Title: Cbx6 Chromobox protein homolog 6, Mus musculus

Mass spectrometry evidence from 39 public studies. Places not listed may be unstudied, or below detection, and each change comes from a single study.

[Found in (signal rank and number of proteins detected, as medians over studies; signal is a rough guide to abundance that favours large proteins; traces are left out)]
* kidney tubules	rank 340 of 6600 (1 study)
* T cells	rank 2700 of 7400 (1 study)
* forebrain excitatory neurons	rank 2400 of 4700 (1 study)
* muscle stem cells	rank 3000 of 6900 (1 study)
* cerebellum	rank 2800 of 6200 (2 studies, 2400 to 3300)
* retina	rank 2700 of 4800 (3 studies, 1900 to 5400)
* inhibitory forebrain neurons	rank 2600 of 3800 (1 study)
* B16-F10 cells	rank 4000 of 7400 (1 study)
* kidney	rank 4000 of 6800 (1 study)
* primary neurons	rank 4900 of 9200 (1 study)
* MutuDC cells	rank 4200 of 6400 (1 study)
* cortical neurons	rank 4400 of 7000 (2 studies, 3100 to 5800)
* embryonic fibroblasts	rank 5000 of 7600 (2 studies, 4500 to 5500)
* microglia	rank 5400 of 8300 (2 studies, 4700 to 6100)
* lung	rank 5900 of 9700 (1 study)
* brain	rank 6000 of 9700 (2 studies, 6000 to 6100)

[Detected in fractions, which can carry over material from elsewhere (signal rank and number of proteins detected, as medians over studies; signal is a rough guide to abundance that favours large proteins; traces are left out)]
* C2C12 cells, nucleus	rank 1600 of 5800 (1 study)

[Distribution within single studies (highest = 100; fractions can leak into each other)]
* sciatic nerve 100, dorsal root ganglion 10, dorsal spinal cord 4, paw skin 2

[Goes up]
* late G1 (high phospho-Rb) vs G0/early G1 (low phospho-Rb), in activated OT-1 CD8 T cells expanded in culture from mouse lymph nodes, fixed and sorted by cell cycle phase: 1.6-fold (n=3)
* 50 nM rapamycin (40 h) vs DMSO in control cells, in mouse EPP2 pancreatic cancer cells with doxycycline-induced Cas9: 1.6-fold (n=5)
* CCl4 vs olive oil control, in liver of male C57BL/6 mice: 1.6-fold (n=3)
* low arginine vs normal arginine medium, both with DMSO, in mouse MBEC4 brain microvascular endothelial cells: 2.1-fold (n=3)

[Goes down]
* MYCi361 vs untreated, both activated, in primary B cells from mouse lymph nodes: 3-fold (n=3)
* activated vs naive, in primary B cells from mouse lymph nodes: 1.8-fold (n=3)
* LPS and IL-4 (24 h) vs naive, in CD19+ B cells sorted from lymph nodes of adult C57BL/6 mice: 2.9-fold (n=3)
* TLR9 ligand added vs none, in wild-type B cells stimulated with anti-IgM and anti-CD40, in splenic CD23+ B cells from mice, purified and stimulated in vitro: 1.8-fold (n=4)
* TLR9 ligand added vs none, in Rock1 knockout B cells stimulated with anti-IgM and anti-CD40, in splenic CD23+ B cells from mice, purified and stimulated in vitro: 1.9-fold (n=4)
* anti-IgM (40 h) vs naive, in B cells purified from lymph nodes of adult C57BL/6 mice: 2.9-fold (n=3)
* anti-IgM + anti-CD40 (40 h) vs naive, in B cells purified from lymph nodes of adult C57BL/6 mice: 7.5-fold (n=3)
* GATA-2 -77 enhancer mutant vs wild type, in FACS-sorted blood progenitor cells from mice: 2-fold (n=3)
* CD3/CD28 activation for 24 h vs non-stimulated, empty vector, in primary CD4+ T cells from mice transduced with an empty vector: 2.2-fold (n=4)
* CD3/CD28 activation for 48 h vs non-stimulated, empty vector, in primary CD4+ T cells from mice transduced with an empty vector: 2.3-fold (n=4)
* CD3/CD28 stimulation for 48 h vs not stimulated, Foxk1 knockout, in CD8+ T cells from wild-type mice: 1.6-fold (n=4)
* 200 nM halofuginone (5 h) vs untreated, in eIF2α S/S cells, in mouse embryonic fibroblasts with wild-type eIF2α (S/S): 1.7-fold (n=2)
* 200 nM halofuginone (5 h) vs untreated, in eIF2α A/A cells, in mouse embryonic fibroblasts with non-phosphorylatable eIF2α (S51A, A/A): 1.5-fold (n=2)
* LPS (24 h) vs untreated, in wild type cells, in immortalized adult-derived mouse microglial (IMG) cells: 1.9-fold (n=3)
* IL-4 and IL-33 vs untreated, in cultured primary mouse mast cells: 1.6-fold (n=4)
* IgE, IL-4 and IL-33 vs untreated, in cultured primary mouse mast cells: 2-fold (n=4)
* osmotic stress (sucrose 450 mosm/L, 24 h) vs control medium, both mock transfected, in mouse embryonic fibroblast (MEF) cells: 1.7-fold (n=5)
* CpG vs mock, in MutuDC dendritic cell line from mouse: 2-fold (n=3)
* LPS vs untreated, in ROSA control knockout cells, in RAW264.7-Dox-Cas9 mouse macrophage cells with Cas9 induced by doxycycline: 2-fold (n=3)

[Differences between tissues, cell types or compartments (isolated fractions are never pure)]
* cTECs vs mTECs, in Mus musculus: 1.3-fold lower (n=3)